# PE 17:1_18:1

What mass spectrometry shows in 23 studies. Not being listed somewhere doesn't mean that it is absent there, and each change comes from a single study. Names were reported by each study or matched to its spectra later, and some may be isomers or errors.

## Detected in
MIA PaCa-2 cells (Homo sapiens) — 2 studies
Hep3B cells (Homo sapiens) — 2 studies
ear skin (Mus musculus) — 2 studies
basal ganglia (Mus musculus) — 2 studies
cerebellum (Mus musculus) — 2 studies
cerebral cortex (Mus musculus) — 2 studies
hippocampus (Mus musculus) — 2 studies
hypothalamus (Mus musculus) — 2 studies
medulla (Mus musculus) — 2 studies
midbrain (Mus musculus) — 2 studies
olfactory bulb (Mus musculus) — 2 studies
pons (Mus musculus) — 2 studies
thalamus (Mus musculus) — 2 studies
right ventricle (Ovis aries) — 2 studies
Abram cells (Canis lupus familiaris) — 1 study
Angus cells (Canis lupus familiaris) — 1 study
Bliley cells (Canis lupus familiaris) — 1 study
C2 cells (Canis lupus familiaris) — 1 study
CML10C2 cells (Canis lupus familiaris) — 1 study
CML6M cells (Canis lupus familiaris) — 1 study
CMT12 cells (Canis lupus familiaris) — 1 study
CMT27 cells (Canis lupus familiaris) — 1 study
CTAC cells (Canis lupus familiaris) — 1 study
Cindy-HSA cells (Canis lupus familiaris) — 1 study
D17 cells (Canis lupus familiaris) — 1 study
DH82 cells (Canis lupus familiaris) — 1 study
Den-HSA cells (Canis lupus familiaris) — 1 study
Gracie cells (Canis lupus familiaris) — 1 study
HMPOS cells (Canis lupus familiaris) — 1 study
Jones cells (Canis lupus familiaris) — 1 study
Kinsey cells (Canis lupus familiaris) — 1 study
McKinley cells (Canis lupus familiaris) — 1 study
Moresco cells (Canis lupus familiaris) — 1 study
Nike cells (Canis lupus familiaris) — 1 study
OS24 cells (Canis lupus familiaris) — 1 study
OSA8 cells (Canis lupus familiaris) — 1 study
PARKS cells (Canis lupus familiaris) — 1 study
SB cells (Canis lupus familiaris) — 1 study
STSA-1 cells (Canis lupus familiaris) — 1 study
Tyler1 cells (Canis lupus familiaris) — 1 study
Tyler2 cells (Canis lupus familiaris) — 1 study
Yamane cells (Canis lupus familiaris) — 1 study
HEK293 cells (Homo sapiens) — 1 study
tongue (Homo sapiens) — 1 study
dedifferentiated liposarcoma cells (Homo sapiens) — 1 study
A375 cells (Homo sapiens) — 1 study
A549 cells (Homo sapiens) — 1 study
A549 cells (Homo sapiens with Rickettsia parkeri) — 1 study
feces (Homo sapiens) — 1 study
HCT116 spheroids (Homo sapiens) — 1 study
HT-29 spheroids (Homo sapiens) — 1 study
U2OS cells (Homo sapiens) — 1 study
PANC-1 cells (Homo sapiens) — 1 study
RCC4 cells (Homo sapiens) — 1 study
feces (Mus musculus) — 1 study
CD8+ T cells (Mus musculus) — 1 study
liver (Mus musculus) — 1 study
brain (Mus musculus) — 1 study

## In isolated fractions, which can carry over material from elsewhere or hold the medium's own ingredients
SK-MEL-28 cells, extracellular vesicles (Homo sapiens) — 1 study

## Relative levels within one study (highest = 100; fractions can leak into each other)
Mus musculus: cerebellum 100, medulla 93, pons 88, midbrain 80, down to hippocampus 38

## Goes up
activated OT-I CD8+ T cells from mice expanded in culture; phosphoethanolamine (1 day) vs control medium: 5.1-fold (n=5)
activated OT-I CD8+ T cells from mice expanded in culture; phosphoethanolamine (3 days) vs control medium: 4.5-fold (n=5)
activated OT-I CD8+ T cells from mice expanded in culture; phosphoethanolamine (5 days) vs control medium: 4.8-fold (n=5)

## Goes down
ear skin of mice at 8 weeks of age; Spade vs wild type at 8 weeks: 1.6-fold (n=4)
ear skin of mice at 10 weeks of age; Spade vs wild type at 10 weeks: 4.1-fold (n=3)
primary human subcutaneous white preadipocytes expanded in culture and differentiated into adipocytes; 3 days after induction of differentiation vs preadipocytes: 2-fold (n=3)
human U2OS osteosarcoma cells expressing Dmr-PERK; dimerizer (24 h) vs untreated: 1.9-fold (n=3)

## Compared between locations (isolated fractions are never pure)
Mus musculus; cerebellum vs cerebral cortex, both 16 weeks old: 3-fold higher (n=16)
brain regions of 92-week-old wild-type C57BL/6N mice; cerebellum vs cerebral cortex: 1.8-fold higher (n=16)